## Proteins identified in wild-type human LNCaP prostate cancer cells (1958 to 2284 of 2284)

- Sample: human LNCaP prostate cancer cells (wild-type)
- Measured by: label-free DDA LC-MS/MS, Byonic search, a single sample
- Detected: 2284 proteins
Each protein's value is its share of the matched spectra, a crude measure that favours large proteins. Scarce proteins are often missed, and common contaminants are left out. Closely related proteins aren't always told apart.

| Rank | Gene | Protein | Share (ppm) |
| --- | --- | --- | --- |
| 1958 | MIOS | GATOR2 complex protein MIOS | 80 |
| 1959 | REXO2 | Oligoribonuclease, mitochondrial | 80 |
| 1960 | NSDHL | Sterol-4-alpha-carboxylate 3-dehydrogenase, decarboxylating | 80 |
| 1961 | XAB2 | Pre-mRNA-splicing factor SYF1 | 80 |
| 1962 | PSEN1 | Presenilin-1 | 80 |
| 1963 | GNPDA1 | Glucosamine-6-phosphate deaminase 1 | 80 |
| 1964 | SRC | Proto-oncogene tyrosine-protein kinase Src | 80 |
| 1965 | RAD21 | Double-strand-break repair protein rad21 homolog | 80 |
| 1966 | POLR2A | DNA-directed RNA polymerase II subunit RPB1 | 80 |
| 1967 | PTMS | Parathymosin | 80 |
| 1968 | PHF23 | PHD finger protein 23 | 80 |
| 1969 | DHX30 | ATP-dependent RNA helicase DHX30 | 80 |
| 1970 | TOLLIP | Toll-interacting protein | 80 |
| 1971 | RBM27 | RNA-binding protein 27 | 80 |
| 1972 | PDCD10 | Programmed cell death protein 10 | 80 |
| 1973 | TIPRL | TIP41-like protein | 80 |
| 1974 | PTP4A2 | Protein tyrosine phosphatase type IVA 2 | 80 |
| 1975 | PIGT | GPI-anchor transamidase component PIGT | 80 |
| 1976 | ABHD12 | Lysophosphatidylserine lipase ABHD12 | 80 |
| 1977 | TIMM21 | Mitochondrial import inner membrane translocase subunit Tim21 | 80 |
| 1978 | PFKFB2 | 6-phosphofructo-2-kinase/fructose-2,6-bisphosphatase 2 | 80 |
| 1979 | UBE2I | SUMO-conjugating enzyme UBC9 | 80 |
| 1980 | ABCF3 | ATP-binding cassette sub-family F member 3 | 80 |
| 1981 | AKAP8L | A-kinase anchor protein 8-like | 80 |
| 1982 | REPS1 | RalBP1-associated Eps domain-containing protein 1 | 80 |
| 1983 | CBX4 | E3 SUMO-protein ligase CBX4 | 80 |
| 1984 | COLGALT1 | Procollagen galactosyltransferase 1 | 80 |
| 1985 | ARFGAP2 | ADP-ribosylation factor GTPase-activating protein 2 | 80 |
| 1986 | PLPP1 | Phospholipid phosphatase 1 | 80 |
| 1987 | DNAJC19 | Mitochondrial import inner membrane translocase subunit TIM14 | 80 |
| 1988 | SCML2 | Sex comb on midleg-like protein 2 | 80 |
| 1989 | PGM3 | Phosphoacetylglucosamine mutase | 80 |
| 1990 | PEX11B | Peroxisomal membrane protein 11B | 80 |
| 1991 | ADI1 | Acireductone dioxygenase | 80 |
| 1992 | TACC1 | Transforming acidic coiled-coil-containing protein 1 | 80 |
| 1993 | NSD3 | Histone-lysine N-methyltransferase NSD3 | 80 |
| 1994 | NDUFB3 | NADH dehydrogenase [ubiquinone] 1 beta subcomplex subunit 3 | 80 |
| 1995 | PHF6 | PHD finger protein 6 | 80 |
| 1996 | RRM2B | Ribonucleoside-diphosphate reductase subunit M2 B | 80 |
| 1997 | MYDGF | Myeloid-derived growth factor | 80 |
| 1998 | MRPL17 | Large ribosomal subunit protein bL17m | 80 |
| 1999 | GDPD1 | Lysophospholipase D GDPD1 | 80 |
| 2000 | RTN1 | Reticulon-1 | 80 |
| 2001 | GTF2E2 | Transcription initiation factor IIE subunit beta | 80 |
| 2002 | PIAS1 | E3 SUMO-protein ligase PIAS1 | 80 |
| 2003 | RHOA | Transforming protein RhoA | 80 |
| 2004 | SLC27A4 | Long-chain fatty acid transport protein 4 | 80 |
| 2005 | EXOSC2 | Exosome complex component RRP4 | 80 |
| 2006 | SLMAP | Sarcolemmal membrane-associated protein | 80 |
| 2007 | EIF4EBP1 | Eukaryotic translation initiation factor 4E-binding protein 1 | 80 |
| 2008 | MSRB2 | Methionine-R-sulfoxide reductase B2, mitochondrial | 80 |
| 2009 | MYADM | Myeloid-associated differentiation marker | 80 |
| 2010 | UFM1 | Ubiquitin-fold modifier 1 | 80 |
| 2011 | ANP32A | Acidic leucine-rich nuclear phosphoprotein 32 family member A | 80 |
| 2012 | CDC42 | Cell division control protein 42 homolog | 80 |
| 2013 | PRAF2 | PRA1 family protein 2 | 80 |
| 2014 | ROMO1 | Reactive oxygen species modulator 1 | 80 |
| 2015 | SVIP | Small VCP/p97-interacting protein | 80 |
| 2016 | NDUFB5 | NADH dehydrogenase [ubiquinone] 1 beta subcomplex subunit 5, mitochondrial | 80 |
| 2017 | SHMT1 | Serine hydroxymethyltransferase, cytosolic | 80 |
| 2018 | FAM98B | Protein FAM98B | 80 |
| 2019 | FAR1 | Fatty acyl-CoA reductase 1 | 80 |
| 2020 | RAB13 | Ras-related protein Rab-13 | 80 |
| 2021 | CERS2 | Ceramide synthase 2 | 80 |
| 2022 | SAR1A | Small COPII coat GTPase SAR1A | 80 |
| 2023 | LSM2 | U6 snRNA-associated Sm-like protein LSm2 | 80 |
| 2024 | UBE2L3 | Ubiquitin-conjugating enzyme E2 L3 | 80 |
| 2025 | MRPL20 | Large ribosomal subunit protein bL20m | 80 |
| 2026 | RBX1 | E3 ubiquitin-protein ligase RBX1 | 80 |
| 2027 | ALDH16A1 | Aldehyde dehydrogenase family 16 member A1 | 80 |
| 2028 | LAMTOR4 | Ragulator complex protein LAMTOR4 | 80 |
| 2029 | TEX10 | Testis-expressed protein 10 | 80 |
| 2030 | AJM1 | Apical junction component 1 homolog | 80 |
| 2031 | LYRM7 | Complex III assembly factor LYRM7 | 80 |
| 2032 | MRPS10 | Small ribosomal subunit protein uS10m | 80 |
| 2033 | SRP9 | Signal recognition particle 9 kDa protein | 80 |
| 2034 | TOMM20 | Mitochondrial import receptor subunit TOM20 homolog | 80 |
| 2035 | TSTD1 | Thiosulfate:glutathione sulfurtransferase | 80 |
| 2036 | GNAI3 | Guanine nucleotide-binding protein G(i) subunit alpha-3 | 80 |
| 2037 | PTGR3 | Prostaglandin reductase 3 | 80 |
| 2038 | TXNDC12 | Thioredoxin domain-containing protein 12 | 80 |
| 2039 | TMEM134 | Transmembrane protein 134 | 80 |
| 2040 | UBE2J1 | Ubiquitin-conjugating enzyme E2 J1 | 80 |
| 2041 | SH2D4A | SH2 domain-containing protein 4A | 80 |
| 2042 | LIN7C | Protein lin-7 homolog C | 80 |
| 2043 | CTR9 | RNA polymerase-associated protein CTR9 homolog | 80 |
| 2044 | SLC46A1 | Proton-coupled folate transporter | 80 |
| 2045 | MAN1B1 | Endoplasmic reticulum mannosyl-oligosaccharide 1,2-alpha-mannosidase | 80 |
| 2046 | ALG5 | Dolichyl-phosphate beta-glucosyltransferase | 80 |
| 2047 | SDAD1 | Protein SDA1 homolog | 80 |
| 2048 | RPRD1A | Regulation of nuclear pre-mRNA domain-containing protein 1A | 80 |
| 2049 | RAD23A | UV excision repair protein RAD23 homolog A | 80 |
| 2050 | UBLCP1 | Ubiquitin-like domain-containing CTD phosphatase 1 | 80 |
| 2051 | RPS6KA1 | Ribosomal protein S6 kinase alpha-1 | 80 |
| 2052 | L2HGDH | L-2-hydroxyglutarate dehydrogenase, mitochondrial | 80 |
| 2053 | THOC7 | THO complex subunit 7 | 80 |
| 2054 | LUZP2 | Leucine zipper protein 2 | 80 |
| 2055 | PSME2 | Proteasome activator complex subunit 2 | 80 |
| 2056 | NCOR2 | Nuclear receptor corepressor 2 | 80 |
| 2057 | SF3A2 | Splicing factor 3A subunit 2 | 80 |
| 2058 | PATJ | InaD-like protein | 80 |
| 2059 | EXOSC10 | Exosome complex component 10 | 80 |
| 2060 | DCAF13 | DDB1- and CUL4-associated factor 13 | 80 |
| 2061 | HSD17B7 | 3-keto-steroid reductase/17-beta-hydroxysteroid dehydrogenase 7 | 80 |
| 2062 | TMA7 | Translation machinery-associated protein 7 | 80 |
| 2063 | ATP6AP2 | Renin receptor | 80 |
| 2064 | ARPC2 | Actin-related protein 2/3 complex subunit 2 | 80 |
| 2065 | C3 | Complement C3 | 80 |
| 2066 | LNPK | Endoplasmic reticulum junction formation protein lunapark | 80 |
| 2067 | ZNF408 | Zinc finger protein 408 | 80 |
| 2068 | DYNC1I2 | Cytoplasmic dynein 1 intermediate chain 2 | 80 |
| 2069 | CHCHD2 | Coiled-coil-helix-coiled-coil-helix domain-containing protein 2 | 80 |
| 2070 | OS9 | Protein OS-9 | 80 |
| 2071 | ECSIT | Evolutionarily conserved signaling intermediate in Toll pathway, mitochondrial | 80 |
| 2072 | CNBP | CCHC-type zinc finger nucleic acid binding protein | 80 |
| 2073 | DHX37 | Probable ATP-dependent RNA helicase DHX37 | 80 |
| 2074 | BPHL | Serine hydrolase BPHL | 80 |
| 2075 | UBE3B | Ubiquitin-protein ligase E3B | 80 |
| 2076 | NRK | Nik-related protein kinase | 80 |
| 2077 | UBE3C | Ubiquitin-protein ligase E3C | 80 |
| 2078 | ACP3 | Prostatic acid phosphatase | 80 |
| 2079 | M6PR | Cation-dependent mannose-6-phosphate receptor | 80 |
| 2080 | NDUFA4 | Cytochrome c oxidase subunit NDUFA4 | 80 |
| 2081 | NCAPH | Condensin complex subunit 2 | 80 |
| 2082 | MLXIP | MLX-interacting protein | 80 |
| 2083 | PRPSAP2 | Phosphoribosyl pyrophosphate synthase-associated protein 2 | 80 |
| 2084 | OAT | Ornithine aminotransferase, mitochondrial | 80 |
| 2085 | RRM1 | Ribonucleoside-diphosphate reductase large subunit | 80 |
| 2086 | MAK16 | Protein MAK16 homolog | 80 |
| 2087 | GLYATL1 | Glycine N-acyltransferase-like protein 1 | 80 |
| 2088 | TP53BP1 | TP53-binding protein 1 | 80 |
| 2089 | HAT1 | Histone acetyltransferase type B catalytic subunit | 80 |
| 2090 | RRP8 | Ribosomal RNA-processing protein 8 | 80 |
| 2091 | STRN3 | Striatin-3 | 80 |
| 2092 | SEC24B | Protein transport protein Sec24B | 80 |
| 2093 | AP1S1 | AP-1 complex subunit sigma-1A | 80 |
| 2094 | APOE | Apolipoprotein E | 80 |
| 2095 | OSTF1 | Osteoclast-stimulating factor 1 | 80 |
| 2096 | USP7 | Ubiquitin carboxyl-terminal hydrolase 7 | 80 |
| 2097 | XPO5 | Exportin-5 | 80 |
| 2098 | SYAP1 | Synapse-associated protein 1 | 80 |
| 2099 | TYSND1 | Peroxisomal leader peptide-processing protease | 80 |
| 2100 | SF3B4 | Splicing factor 3B subunit 4 | 80 |
| 2101 | TIMM22 | Mitochondrial import inner membrane translocase subunit Tim22 | 80 |
| 2102 | PCCB | Propionyl-CoA carboxylase beta chain, mitochondrial | 80 |
| 2103 | POU2F1 | POU domain, class 2, transcription factor 1 | 80 |
| 2104 | CWC15 | Spliceosome-associated protein CWC15 homolog | 80 |
| 2105 | FYCO1 | FYVE and coiled-coil domain-containing protein 1 | 80 |
| 2106 | GLB1 | Beta-galactosidase | 80 |
| 2107 | NAGA | Alpha-N-acetylgalactosaminidase | 80 |
| 2108 | PPFIBP2 | Liprin-beta-2 | 80 |
| 2109 | ADK | Adenosine kinase | 80 |
| 2110 | UBE4A | Ubiquitin conjugation factor E4 A | 80 |
| 2111 | SRPK1 | SRSF protein kinase 1 | 80 |
| 2112 | DNAJC9 | DnaJ homolog subfamily C member 9 | 80 |
| 2113 | TRIR | Telomerase RNA component interacting RNase | 80 |
| 2114 | CPSF3 | Cleavage and polyadenylation specificity factor subunit 3 | 80 |
| 2115 | MRPL27 | Large ribosomal subunit protein bL27m | 80 |
| 2116 | RAB3GAP2 | Rab3 GTPase-activating protein non-catalytic subunit | 80 |
| 2117 | ITPR3 | Inositol 1,4,5-trisphosphate-gated calcium channel ITPR3 | 80 |
| 2118 | COX20 | Cytochrome c oxidase assembly protein COX20, mitochondrial | 80 |
| 2119 | CFDP1 | Craniofacial development protein 1 | 80 |
| 2120 | NDUFS6 | NADH dehydrogenase [ubiquinone] iron-sulfur protein 6, mitochondrial | 80 |
| 2121 | XRN2 | 5'-3' exoribonuclease 2 | 80 |
| 2122 | OXSR1 | Serine/threonine-protein kinase OSR1 | 80 |
| 2123 | DCTN4 | Dynactin subunit 4 | 80 |
| 2124 | EXOSC3 | Exosome complex component RRP40 | 80 |
| 2125 | NUDT8 | Mitochondrial coenzyme A diphosphatase NUDT8 | 80 |
| 2126 | LACTB | Serine beta-lactamase-like protein LACTB, mitochondrial | 80 |
| 2127 | IK | Protein Red | 80 |
| 2128 | THOC6 | THO complex subunit 6 | 80 |
| 2129 | DDX10 | Probable ATP-dependent RNA helicase DDX10 | 80 |
| 2130 | IGBP1 | Immunoglobulin-binding protein 1 | 80 |
| 2131 | KDM1A | Lysine-specific histone demethylase 1A | 80 |
| 2132 | UCHL3 | Ubiquitin carboxyl-terminal hydrolase isozyme L3 | 80 |
| 2133 | PIR | Pirin | 80 |
| 2134 | MTARC1 | Mitochondrial amidoxime-reducing component 1 | 80 |
| 2135 | USP39 | Ubiquitin carboxyl-terminal hydrolase 39 | 80 |
| 2136 | KLC2 | Kinesin light chain 2 | 80 |
| 2137 | YTHDF1 | YTH domain-containing family protein 1 | 80 |
| 2138 | TMX2 | Thioredoxin-related transmembrane protein 2 | 80 |
| 2139 | CSRP1 | Cysteine and glycine-rich protein 1 | 80 |
| 2140 | WTAP | Pre-mRNA-splicing regulator WTAP | 80 |
| 2141 | BCKDK | Branched-chain alpha-ketoacid dehydrogenase kinase | 80 |
| 2142 | METTL15 | 12S rRNA N(4)-cytidine methyltransferase METTL15 | 80 |
| 2143 | SARS2 | Serine--tRNA ligase, mitochondrial | 80 |
| 2144 | ABHD16A | Phosphatidylserine lipase ABHD16A | 80 |
| 2145 | LSM14B | Protein LSM14 homolog B | 80 |
| 2146 | PLPP6 | Polyisoprenoid diphosphate/phosphate phosphohydrolase PLPP6 | 80 |
| 2147 | STBD1 | Starch-binding domain-containing protein 1 | 80 |
| 2148 | NDRG1 | Protein NDRG1 | 80 |
| 2149 | GFER | FAD-linked sulfhydryl oxidase ALR | 80 |
| 2150 | MTX2 | Metaxin-2 | 80 |
| 2151 | MRTFB | Myocardin-related transcription factor B | 80 |
| 2152 | CRK | Adapter molecule crk | 80 |
| 2153 | MRPS23 | Small ribosomal subunit protein mS23 | 80 |
| 2154 | ANP32E | Acidic leucine-rich nuclear phosphoprotein 32 family member E | 80 |
| 2155 | ARL6IP4 | ADP-ribosylation factor-like protein 6-interacting protein 4 | 80 |
| 2156 | STX18 | Syntaxin-18 | 80 |
| 2157 | BACC1 | BPTF-associated chromatin complex component 1 | 80 |
| 2158 | DENR | Density-regulated protein | 80 |
| 2159 | RAB5B | Ras-related protein Rab-5B | 80 |
| 2160 | STK39 | STE20/SPS1-related proline-alanine-rich protein kinase | 80 |
| 2161 | SHC1 | SHC-transforming protein 1 | 80 |
| 2162 | POLR2C | DNA-directed RNA polymerase II subunit RPB3 | 80 |
| 2163 | KNOP1 | Lysine-rich nucleolar protein 1 | 80 |
| 2164 | KLK3 | Prostate-specific antigen | 80 |
| 2165 | SPATS2 | Spermatogenesis-associated serine-rich protein 2 | 80 |
| 2166 | GUK1 | Guanylate kinase | 80 |
| 2167 | SUN1 | SUN domain-containing protein 1 | 80 |
| 2168 | PSMA2 | Proteasome subunit alpha type-2 | 80 |
| 2169 | DCTN1 | Dynactin subunit 1 | 80 |
| 2170 | MIA2 | Melanoma inhibitory activity protein 2 | 80 |
| 2171 | PPP1R7 | Protein phosphatase 1 regulatory subunit 7 | 80 |
| 2172 | HAGH | Hydroxyacylglutathione hydrolase, mitochondrial | 80 |
| 2173 | DYNC1LI1 | Cytoplasmic dynein 1 light intermediate chain 1 | 80 |
| 2174 | TMED4 | Transmembrane emp24 domain-containing protein 4 | 80 |
| 2175 | CLCC1 | Chloride channel CLIC-like protein 1 | 80 |
| 2176 | ADD1 | Alpha-adducin | 80 |
| 2177 | RHOG | Rho-related GTP-binding protein RhoG | 80 |
| 2178 | QDPR | Dihydropteridine reductase | 80 |
| 2179 | PMM2 | Phosphomannomutase 2 | 80 |
| 2180 | CISD1 | CDGSH iron-sulfur domain-containing protein 1 | 80 |
| 2181 | SPAG9 | C-Jun-amino-terminal kinase-interacting protein 4 | 80 |
| 2182 | TPD52L1 | Tumor protein D53 | 80 |
| 2183 | COPZ1 | Coatomer subunit zeta-1 | 80 |
| 2184 | CIAPIN1 | Anamorsin | 80 |
| 2185 | EPN2 | Epsin-2 | 80 |
| 2186 | SNX5 | Sorting nexin-5 | 80 |
| 2187 | EPB41L1 | Band 4.1-like protein 1 | 80 |
| 2188 | PDLIM1 | PDZ and LIM domain protein 1 | 80 |
| 2189 | RABL6 | Rab-like protein 6 | 80 |
| 2190 | MAT2A | S-adenosylmethionine synthase isoform type-2 | 80 |
| 2191 | AUH | Methylglutaconyl-CoA hydratase, mitochondrial | 80 |
| 2192 | ZFPL1 | Zinc finger protein-like 1 | 80 |
| 2193 | UFD1 | Ubiquitin recognition factor in ER-associated degradation protein 1 | 80 |
| 2194 | CTSH | Pro-cathepsin H | 80 |
| 2195 | RPF1 | Ribosome production factor 1 | 80 |
| 2196 | RNF5 | E3 ubiquitin-protein ligase RNF5 | 80 |
| 2197 | BOD1L1 | Biorientation of chromosomes in cell division protein 1-like 1 | 80 |
| 2198 | ADPRS | ADP-ribosylhydrolase ARH3 | 80 |
| 2199 | TRIP12 | E3 ubiquitin-protein ligase TRIP12 | 80 |
| 2200 | AGA | N(4)-(beta-N-acetylglucosaminyl)-L-asparaginase | 80 |
| 2201 | PRKACB | cAMP-dependent protein kinase catalytic subunit beta | 80 |
| 2202 | PRRC2B | Protein PRRC2B | 80 |
| 2203 | PAXX | Protein PAXX | 80 |
| 2204 | LRRFIP2 | Leucine-rich repeat flightless-interacting protein 2 | 80 |
| 2205 | PRCP | Lysosomal Pro-X carboxypeptidase | 80 |
| 2206 | KLC1 | Kinesin light chain 1 | 80 |
| 2207 | SDSL | Serine dehydratase-like | 80 |
| 2208 | MAP2K2 | Dual specificity mitogen-activated protein kinase kinase 2 | 80 |
| 2209 | GULP1 | PTB domain-containing engulfment adapter protein 1 | 80 |
| 2210 | VPS26B | Vacuolar protein sorting-associated protein 26B | 80 |
| 2211 | DRG1 | Developmentally-regulated GTP-binding protein 1 | 80 |
| 2212 | CLUH | Clustered mitochondria protein homolog | 80 |
| 2213 | RNF40 | E3 ubiquitin-protein ligase BRE1B | 80 |
| 2214 | UBE2V1 | Ubiquitin-conjugating enzyme E2 variant 1 | 80 |
| 2215 | BZW2 | eIF5-mimic protein 1 | 80 |
| 2216 | NXF1 | Nuclear RNA export factor 1 | 80 |
| 2217 | PSMG1 | Proteasome assembly chaperone 1 | 80 |
| 2218 | CNOT1 | CCR4-NOT transcription complex subunit 1 | 80 |
| 2219 | CCDC137 | Coiled-coil domain-containing protein 137 | 80 |
| 2220 | SCAF11 | Protein SCAF11 | 80 |
| 2221 | ABCF2 | ATP-binding cassette sub-family F member 2 | 80 |
| 2222 | MMAA | Methylmalonic aciduria type A protein, mitochondrial | 80 |
| 2223 | CLPTM1L | Lipid scramblase CLPTM1L | 80 |
| 2224 | THOC1 | THO complex subunit 1 | 80 |
| 2225 | KRR1 | KRR1 small subunit processome component homolog | 80 |
| 2226 | GLYR1 | Cytokine-like nuclear factor N-PAC | 80 |
| 2227 | NIP7 | 60S ribosome subunit biogenesis protein NIP7 homolog | 80 |
| 2228 | PTPN11 | Tyrosine-protein phosphatase non-receptor type 11 | 80 |
| 2229 | APP | Amyloid-beta precursor protein | 80 |
| 2230 | MLYCD | Malonyl-CoA decarboxylase, mitochondrial | 80 |
| 2231 | LGALS8 | Galectin-8 | 80 |
| 2232 | ARFGAP1 | ADP-ribosylation factor GTPase-activating protein 1 | 80 |
| 2233 | KRAS | GTPase KRas | 80 |
| 2234 | GFM2 | Ribosome-releasing factor 2, mitochondrial | 80 |
| 2235 | PTPMT1 | Phosphatidylglycerophosphatase and protein-tyrosine phosphatase 1 | 80 |
| 2236 | PTGR2 | Prostaglandin reductase 2 | 80 |
| 2237 | RAB10 | Ras-related protein Rab-10 | 80 |
| 2238 | PTPN1 | Tyrosine-protein phosphatase non-receptor type 1 | 80 |
| 2239 | TJP2 | Tight junction protein 2 | 80 |
| 2240 | MRPS6 | Small ribosomal subunit protein bS6m | 80 |
| 2241 | AR | Androgen receptor | 80 |
| 2242 | EXD2 | Exonuclease 3'-5' domain-containing protein 2 | 80 |
| 2243 | COG3 | Conserved oligomeric Golgi complex subunit 3 | 80 |
| 2244 | SCPEP1 | Retinoid-inducible serine carboxypeptidase | 80 |
| 2245 | UQCRH | Cytochrome b-c1 complex subunit 6, mitochondrial | 80 |
| 2246 | EPHB3 | Ephrin type-B receptor 3 | 80 |
| 2247 | DAD1 | Dolichyl-diphosphooligosaccharide--protein glycosyltransferase subunit DAD1 | 80 |
| 2248 | SMPDL3B | Acid sphingomyelinase-like phosphodiesterase 3b | 80 |
| 2249 | STRBP | Spermatid perinuclear RNA-binding protein | 80 |
| 2250 | MRPL44 | Large ribosomal subunit protein mL44 | 80 |
| 2251 | ABI1 | Abl interactor 1 | 80 |
| 2252 | RPA3 | Replication protein A 14 kDa subunit | 80 |
| 2253 | ZPR1 | Zinc finger protein ZPR1 | 80 |
| 2254 | PLCB4 | 1-phosphatidylinositol 4,5-bisphosphate phosphodiesterase beta-4 | 80 |
| 2255 | TAMM41 | Phosphatidate cytidylyltransferase, mitochondrial | 80 |
| 2256 | VPS29 | Vacuolar protein sorting-associated protein 29 | 80 |
| 2257 | UBXN7 | UBX domain-containing protein 7 | 80 |
| 2258 | AGPS | Alkyldihydroxyacetonephosphate synthase, peroxisomal | 80 |
| 2259 | PPIH | Peptidyl-prolyl cis-trans isomerase H | 80 |
| 2260 | EPB41 | Protein 4.1 | 80 |
| 2261 | SIRT5 | NAD-dependent protein deacylase sirtuin-5, mitochondrial | 80 |
| 2262 | SLC38A2 | Sodium-coupled neutral amino acid symporter 2 | 80 |
| 2263 | PBK | Lymphokine-activated killer T-cell-originated protein kinase | 80 |
| 2264 | RBM28 | RNA-binding protein 28 | 80 |
| 2265 | ADSS2 | Adenylosuccinate synthetase isozyme 2 | 80 |
| 2266 | ATP6V0D1 | V-type proton ATPase subunit d 1 | 80 |
| 2267 | RASEF | Ras and EF-hand domain-containing protein | 80 |
| 2268 | RTRAF | RNA transcription, translation and transport factor protein | 80 |
| 2269 | APPL1 | DCC-interacting protein 13-alpha | 80 |
| 2270 | POLR2H | DNA-directed RNA polymerases I, II, and III subunit RPABC3 | 80 |
| 2271 | RNF20 | E3 ubiquitin-protein ligase BRE1A | 80 |
| 2272 | METAP1 | Methionine aminopeptidase 1 | 80 |
| 2273 | NCBP3 | Nuclear cap-binding protein subunit 3 | 80 |
| 2274 | PI4K2A | Phosphatidylinositol 4-kinase type 2-alpha | 80 |
| 2275 | WDR13 | WD repeat-containing protein 13 | 80 |
| 2276 | PCYT1A | Choline-phosphate cytidylyltransferase A | 80 |
| 2277 | PLAA | Phospholipase A-2-activating protein | 80 |
| 2278 | RAB4A | Ras-related protein Rab-4A | 80 |
| 2279 | DYNLRB1 | Dynein light chain roadblock-type 1 | 80 |
| 2280 | UNC45A | Protein unc-45 homolog A | 80 |
| 2281 | VPS37A | Vacuolar protein sorting-associated protein 37A | 80 |
| 2282 | GALNT7 | N-acetylgalactosaminyltransferase 7 | 80 |
| 2283 | PSPH | Phosphoserine phosphatase | 80 |
| 2284 | MANEA | Glycoprotein endo-alpha-1,2-mannosidase | 80 |